**Polar metabolites in blood plasma of adults without type 2 diabetes (positive-mode LC-MS)**

Blood plasma was collected in EDTA tubes from adults in Senegal who were screened and found not to have type 2 diabetes, as the control group of a diabetes study. Metabolites were extracted with cold methanol, acetonitrile and water and measured by reversed-phase liquid chromatography–mass spectrometry in positive ion mode. This mode favours amino acids, amines and acylcarnitines, and signal intensity also depends on how readily each compound ionizes.

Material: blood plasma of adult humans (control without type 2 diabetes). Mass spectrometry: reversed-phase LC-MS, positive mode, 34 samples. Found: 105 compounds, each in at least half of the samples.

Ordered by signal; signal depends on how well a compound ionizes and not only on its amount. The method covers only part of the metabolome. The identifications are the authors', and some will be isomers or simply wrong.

rank	name	found in
1	Valine	34/34
2	Proline	34/34
3	Leucine	34/34
4	Tryptophan	34/34
5	Creatinine	34/34
6	Phenylalanine	34/34
7	Phosphate	34/34
8	Creatine	34/34
9	CAR 2:0	34/34
10	Alanine	34/34
11	Glutamine	34/34
12	5-Oxoproline	34/34
13	Tyrosine	34/34
14	Lysine	34/34
15	Threonine	34/34
16	Methionine	34/34
17	Arginine	34/34
18	Trimethylamine N-oxide	34/34
19	Glutamic acid	34/34
20	Histidine	34/34
21	Dimethylglycine	34/34
22	CAR 8:0	34/34
23	Ornithine	34/34
24	3-Hydroxy-1-pyrroline-5-carboxylic acid	34/34
25	Theobromine	34/34
26	Indole	34/34
27	Glycine	34/34
28	Caffeine	34/34
29	Serine	34/34
30	Hypoxanthine	34/34
31	CAR 8:1	34/34
32	Citrulline	34/34
33	Allantoic acid	34/34
34	Aspartic acid	34/34
35	ADMA	34/34
36	trans-4-Hydroxyproline	34/34
37	CAR 5:0	34/34
38	Kynurenine	34/34
39	Asparagine	34/34
40	CAR 3:0	34/34
41	CAR 10:0	34/34
42	Nicotinamide	33/34
43	CAR 6:0	34/34
44	Methionine sulfoxide	34/34
45	CAR 8:0;OH	34/34
46	CAR 10:0;OH	34/34
47	Taurine	34/34
48	Cysteine	34/34
49	Anthranilic acid	33/34
50	CAR 4:0	34/34
51	N-Acetylornithine	34/34
52	5-Hydroxyindoleacetic acid	34/34
53	Indole-3-acetic acid	34/34
54	Xanthine	34/34
55	5-Hydroxyisouric acid	33/34
56	4-Acetamidobutanoic acid	34/34
57	Bilirubin	34/34
58	Homocysteine	34/34
59	Cystine	34/34
60	4-Imidazolone-5-propanoic acid	34/34
61	N-Acetylglutamic acid	34/34
62	Spermidine	33/34
63	CAR 16:0	34/34
64	Cysteic acid	34/34
65	Adenine	34/34
66	Phosphocreatine	34/34
67	CAR 18:1	34/34
68	Kynurenic acid	34/34
69	CAR 5:1	34/34
70	CAR 18:2	34/34
71	Spermine	25/34
72	Indoxyl	34/34
73	Phenyllactic acid	17/34
74	CAR 12:0	34/34
75	CAR 14:1	34/34
76	1-Methylxanthine	33/34
77	CAR 6:1	34/34
78	Glucosamine	31/34
79	Riboflavin	28/34
80	Serotonin	34/34
81	CAR 12:1	34/34
82	Methylmalonylcarnitine	34/34
83	CAR 11:0;OH	34/34
84	CAR 7:0;diacid	31/34
85	3-Methyldioxyindole	34/34
86	CAR 12:0;OH	33/34
87	CAR 16:1	34/34
88	CAR 14:0	34/34
89	2-Oxoarginine	30/34
90	Biliverdin	33/34
91	Phosphodimethylethanolamine	19/34
92	Sphingosine	34/34
93	CAR 18:0	34/34
94	Cysteinesulfinic acid	19/34
95	2-Aminomuconic acid	18/34
96	CAR 16:2	34/34
97	Adenosine	33/34
98	CAR 14:1;O	34/34
99	CAR 18:3	32/34
100	CAR 15:0	29/34
101	CAR 22:6	32/34
102	CAR 14:0;OH	34/34
103	CAR 16:1;O	21/34
104	CAR 17:0	24/34
105	CAR 16:0;OH	17/34

Amino acids dominate, with valine, proline, leucine and tryptophan highest, followed by creatinine. Acetylcarnitine (CAR 2:0) is by far the most intense acylcarnitine, with medium- and long-chain species much lower. Caffeine and theobromine reflect dietary intake of coffee, tea or cocoa.